# Protein abundance in whole brain of 6-month-old Tet-off alpha-synuclein mice with the transgene kept off (rows 1–386 of 3864)

These are whole brains from a transgenic mouse line that carries human alpha-synuclein behind the CamKIIa promoter under Tet-off control, so doxycycline in the drinking water keeps the transgene silent. The animals were 6 months old and were kept on doxycycline, so they serve as transgene-off controls. They were not given the Cdc42 inhibitor CASIN. Brains were perfused with saline to remove blood before lysis.

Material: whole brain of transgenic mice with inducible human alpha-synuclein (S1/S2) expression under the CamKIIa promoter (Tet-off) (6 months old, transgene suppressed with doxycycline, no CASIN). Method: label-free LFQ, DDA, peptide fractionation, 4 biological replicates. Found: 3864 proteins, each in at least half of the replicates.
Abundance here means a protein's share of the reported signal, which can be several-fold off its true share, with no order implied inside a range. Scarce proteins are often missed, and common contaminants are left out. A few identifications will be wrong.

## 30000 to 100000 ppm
• Tuba1a [P68369]
• Tubb4b [P68372]

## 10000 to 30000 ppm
• Actg1 [P63260]
• Ckb [Q04447]
• Dpysl2 [O08553]
• Gapdh [P16858]
• Ldhb [P16125]
• Ppia [P17742]
• Tubb2b [Q9CWF2]
• Ywhaz [P63101]

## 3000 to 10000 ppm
• Aldoa [P05064]
• Aldoc [P05063]
• Atp6v1a [P50516]
• Atp6v1b2 [P62814]
• Ca2 [P00920]
• Calm3/Calm2/Calm1 [P0DP28]
• Cfl1 [P18760]
• Cltc [Q68FD5]
• Crmp1 [P97427]
• Cs [Q9CZU6]
• Dnm1 [P39053]
• Eef1a1 [P10126]
• Eef1a2 [P62631]
• Eno1 [P17182]
• Eno2 [P17183]
• Gdi1 [P50396]
• Got1 [P05201]
• Gpi [P06745]
• Gstm1 [P10649]
• Gstp1/Gstp2 [P19157]
• Hmgb1 [P63158]
• Hsp90aa1 [P07901]
• Hsp90ab1 [P11499]
• Hspa8 [P63017]
• Ldha [P06151]
• Mbp [P04370]
• Mdh1 [P14152]
• Mdh2 [P08249]
• Mif [P34884]
• Ncdn [Q9Z0E0]
• Nsf [P46460]
• Pebp1 [P70296]
• Pgam1 [Q9DBJ1]
• Pgk1 [P09411]
• Pkm [P52480]
• Rps27a/Uba52/Ubb/… [P62983]
• Sod1 [P08228]
• Syn2 [Q64332]
• Tmsb4x [P20065]
• Tpi1 [P17751]
• Tuba1b [P05213]
• Tuba4a [P68368]
• Tubb2a [Q7TMM9]
• Tubb3 [Q9ERD7]
• Tubb4a [Q9D6F9]
• Uchl1 [Q9R0P9]

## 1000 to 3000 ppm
• Abat [P61922]
• Aco2 [Q99KI0]
• Acot7 [Q91V12]
• Ak1 [Q9R0Y5]
• Alb [P07724]
• Amph [Q7TQF7]
• Anxa5 [P48036]
• Ap2a1 [P17426]
• Ap2a2 [P17427]
• Ap2b1 [Q9DBG3]
• Ap2s1 [P62743]
• Arf3 [P61205]
• Arhgdia [Q99PT1]
• Arpc1a [Q9R0Q6]
• Atp6v1g2 [Q9WTT4]
• Atp6v1h [Q8BVE3]
• Calb1 [P12658]
• Calb2 [Q08331]
• Camk2a [P11798]
• Cand1 [Q6ZQ38]
• Cap1 [P40124]
• Cbr1 [P48758]
• Ckmt1 [P30275]
• Cnp [P16330]
• Coro1a [O89053]
• Cplx2 [P84086]
• Crym [O54983]
• Ctnnb1 [Q02248]
• Cycs [P62897]
• Dbi [P31786]
• Dync1h1 [Q9JHU4]
• Eef2 [P58252]
• Eif5a [P63242]
• Esd [Q9R0P3]
• Fabp3 [P11404]
• Fh [P97807]
• Fkbp1a [P26883]
• Fscn1 [Q61553]
• Gatd3 [Q9D172]
• Gda [Q9R111]
• Gdi2 [Q61598]
• Ggt7 [Q99JP7]
• Glo1 [Q9CPU0]
• Glud1 [P26443]
• Glul [P15105]
• Got2 [P05202]
• Hba [P01942]
• Hbb-b1 [P02088]
• Hspe1 [Q64433]
• Idh3a [Q9D6R2]
• Map1a [Q9QYR6]
• Mapt [P10637]
• Naxe [Q8K4Z3]
• Ndrg2 [Q9QYG0]
• Nme1 [P15532]
• Npepps [Q11011]
• Ola1 [Q9CZ30]
• Pacsin1 [Q61644]
• Pafah1b2 [Q61206]
• Park7 [Q99LX0]
• Pcp4 [P63054]
• Pdxk [Q8K183]
• Pfn1 [P62962]
• Pfn2 [Q9JJV2]
• Phyhipl [Q8BGT8]
• Ppp2r1a [Q76MZ3]
• Ppp3ca [P63328]
• Prdx1 [P35700]
• Prdx2 [Q61171]
• Prdx5 [P99029]
• Prdx6 [O08709]
• Ptpa [P58389]
• Pvalb [P32848]
• Pygb [Q8CI94]
• Rac1 [P63001]
• Ran [P62827]
• S100b [P50114]
• Septin5 [Q9Z2Q6]
• Septin7 [O55131]
• Sh3d21 [Q7TSG5]
• Sh3gl2 [Q62420]
• Snap91 [Q61548]
• Snca [O55042]
• Sncb [Q91ZZ3]
• Stxbp1 [O08599]
• Suclg1 [Q9WUM5]
• Syn1 [O88935]
• Tppp [Q7TQD2]
• Tubb5 [P99024]
• Uba1 [Q02053]
• Ube2n [P61089]
• Ube2v2 [Q9D2M8]
• Usp5 [P56399]
• Vcp [Q01853]
• Ywhab [Q9CQV8]
• Ywhae [P62259]
• Ywhag [P61982]
• Ywhaq [P68254]

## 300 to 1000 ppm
• Acat1 [Q8QZT1]
• Acat2 [Q8CAY6]
• Acly [Q91V92]
• Actr1a [P61164]
• Actr1b [Q8R5C5]
• Actr3 [Q99JY9]
• Adh5 [P28474]
• Ahcy [P50247]
• Ahsa1 [Q8BK64]
• Ak4 [Q9WUR9]
• Akr1a1 [Q9JII6]
• Akr1b1 [P45376]
• Akr1b8 [P45377]
• Alad [P10518]
• Aldh1a1 [P24549]
• Aldh1l1 [Q8R0Y6]
• Aldh5a1 [Q8BWF0]
• Aldh7a1 [Q9DBF1]
• Aldh9a1 [Q9JLJ2]
• Ap1b1 [O35643]
• Ap2m1 [P84091]
• Arhgap1 [Q5FWK3]
• Arpc2 [Q9CVB6]
• Arpc3 [Q9JM76]
• Arpc4 [P59999]
• Arpc5l [Q9D898]
• Asrgl1 [Q8C0M9]
• Atp1a3 [Q6PIC6]
• Atp6v0a1 [Q9Z1G4]
• Atp6v1c1 [Q9Z1G3]
• Atp6v1e1 [P50518]
• Atp6v1f [Q9D1K2]
• Bin1 [O08539]
• Blmh [Q8R016]
• Cadps [Q80TJ1]
• Calr [P14211]
• Camk2b [P28652]
• Camk4 [P08414]
• Cct2 [P80314]
• Cct3 [P80318]
• Cct5 [P80316]
• Cct6a [P80317]
• Cdk5 [P49615]
• Cmpk1 [Q9DBP5]
• Cndp2 [Q9D1A2]
• Cnrip1 [Q5M8N0]
• Cops2 [P61202]
• Cops3 [O88543]
• Coro1b [Q9WUM3]
• Coro1c [Q9WUM4]
• Cotl1 [Q9CQI6]
• Cplx1 [P63040]
• Cryab [P23927]
• Csrp1 [P97315]
• Cstb [Q62426]
• Ctsd [P18242]
• Cyfip2 [Q5SQX6]
• Cyrib [Q921M7]
• Ddah1 [Q9CWS0]
• Ddt [O35215]
• Ddx39b [Q9Z1N5]
• Dlat [Q8BMF4]
• Dld [O08749]
• Dmxl2 [Q8BPN8]
• Dnajc6 [Q80TZ3]
• Dnm1l [Q8K1M6]
• Dnm2 [P39054]
• Dnm3 [Q8BZ98]
• Dpysl3 [Q62188]
• Dpysl4 [O35098]
• Dpysl5 [Q9EQF6]
• Dync1li1 [Q8R1Q8]
• Dynll2 [Q9D0M5]
• Dynlrb1 [P62627]
• Eef1b [O70251]
• Eef1g [Q9D8N0]
• Ehd3 [Q9QXY6]
• Eif4a1 [P60843]
• Eif4a2 [P10630]
• Eif4b [Q8BGD9]
• Epb41l1 [Q9Z2H5]
• Epb41l3 [Q9WV92]
• Etfa [Q99LC5]
• Fabp5 [Q05816]
• Fasn [P19096]
• Gad2 [P48320]
• Gap43 [P06837]
• Glrx [Q9QUH0]
• Gltp [Q9JL62]
• Gmfb [Q9CQI3]
• Gpd1 [P13707]
• Gpd1l [Q3ULJ0]
• Gps1 [Q99LD4]
• Gsk3b [Q9WV60]
• Gstm5 [P48774]
• Hdhd2 [Q3UGR5]
• Hibadh [Q99L13]
• Hint1 [P70349]
• Hnrnpk [P61979]
• Hpca [P84075]
• Hprt1 [P00493]
• Hsd17b10 [O08756]
• Hspa12a [Q8K0U4]
• Hspa4 [Q61316]
• Hspa4l [P48722]
• Hspd1 [P63038]
• Hsph1 [Q61699]
• Htt [P42859]
• Idh1 [O88844]
• Idh3g [P70404]
• Irak4 [Q8R4K2]
• Isoc2a [P85094]
• Kiaa0513 [Q8R0A7]
• Kpnb1 [P70168]
• Lgalsl [Q8VED9]
• Lta4h [P24527]
• Lxn [P70202]
• Map1b [P14873]
• Map1lc3a [Q91VR7]
• Map2 [P20357]
• Map2k1 [P31938]
• Map6 [Q7TSJ2]
• Mapk1 [P63085]
• Mapre2 [Q8R001]
• Mapre3 [Q6PER3]
• Msn [P26041]
• Mtpn [P62774]
• Myh10 [Q61879]
• Myh14 [Q6URW6]
• Myl6 [Q60605]
• Naca [Q60817]
• Nap1l1 [P28656]
• Nckap1 [P28660]
• Ndrg4 [Q8BTG7]
• Ndufaf5 [A2APY7]
• Nme2 [Q01768]
• Ogt [Q8CGY8]
• Osbpl1a [Q91XL9]
• Otub1 [Q7TQI3]
• Oxr1 [Q4KMM3]
• Pafah1b1 [P63005]
• Pafah1b3 [Q61205]
• Pc [Q05920]
• Pcbp1 [P60335]
• Pcbp2 [Q61990]
• Pcmt1 [P23506]
• Pde1b [Q01065]
• Pdia3 [P27773]
• Pfkl [P12382]
• Pfkm [P47857]
• Pfkp [Q9WUA3]
• Pgd [Q9DCD0]
• Pgm1 [Q9D0F9]
• Pgm2l1 [Q8CAA7]
• Phf24 [Q80TL4]
• Phgdh [Q61753]
• Phyhip [Q8K0S0]
• Pip5k1c [O70161]
• Pitpna [P53810]
• Plec [Q9QXS1]
• Pls3 [Q99K51]
• Ppa1 [Q9D819]
• Ppme1 [Q8BVQ5]
• Ppp1cb [P62141]
• Ppp1r1b [Q60829]
• Ppp2cb [P62715]
• Ppp2r2a [Q6P1F6]
• Ppp3r1 [Q63810]
• Prkcg [P63318]
• Prps1 [Q9D7G0]
• Prpsap2 [Q8R574]
• Psap [Q61207]
• Psat1 [Q99K85]
• Psma1 [Q9R1P4]
• Psma2 [P49722]
• Psma5 [Q9Z2U1]
• Psmb2 [Q9R1P3]
• Psmb5 [O55234]
• Psmb6 [Q60692]
• Ptges3 [Q9R0Q7]
• Pura [P42669]
• Pygm [Q9WUB3]
• Qdpr [Q8BVI4]
• Rab10 [P61027]
• Rab1a [P62821]
• Rab3a [P63011]
• Rab6a [P35279]
• Rap1gds1 [E9Q912]
• Rhoa [Q9QUI0]
• Rida [P52760]
• Rnpep [Q8VCT3]
• Rplp1 [P47955]
• Rtn4 [Q99P72]
• S100a1 [P56565]
• Sars1 [P26638]
• Scamp1 [Q8K021]
• Scrn1 [Q9CZC8]
• Septin3 [Q9Z1S5]
• Set [Q9EQU5]
• Sgip1 [Q8VD37]
• Sod2 [P09671]
• Spr [Q64105]
• Sptan1 [P16546]
• Sptbn1 [Q62261]
• Srr [Q9QZX7]
• Stip1 [Q60864]
• Stmn1 [P54227]
• Sucla2 [Q9Z2I9]
• Synj1 [Q8CHC4]
• Syp [Q62277]
• Syt1 [P46096]
• Tagln3 [Q9R1Q8]
• Tceal5 [Q8CCT4]
• Tcp1 [P11983]
• Tkt [P40142]
• Tpp2 [Q64514]
• Tppp3 [Q9CRB6]
• Tufm [Q8BFR5]
• Twf1 [Q91YR1]
• Txn [P10639]
• Txnl1 [Q8CDN6]
• Ube2d2/Ube2d3 [P62838]
• Ube2l3 [P68037]
• Ubxn6 [Q99PL6]
• Vamp2 [P63044]
• Vat1 [Q62465]
• Vat1l [Q80TB8]
• Vps16 [Q920Q4]
• Wars1 [P32921]
• Wdr1 [O88342]
• Wdr7 [Q920I9]
• Ywhah [P68510]

The values are each protein's percentage share of the total signal, not absolute amounts. The most abundant proteins are typical of brain tissue: alpha and beta tubulins, the axon-guidance protein Dpysl2 (CRMP2), brain creatine kinase, neuron-specific enolase (Eno2) and glycolytic enzymes. Neuronal and synaptic proteins such as Uchl1, dynamin-1 and synapsin-2 sit near the top alongside myelin basic protein from white matter. Muscle actin (Actc1) probably appears because actin isoforms share most of their peptides.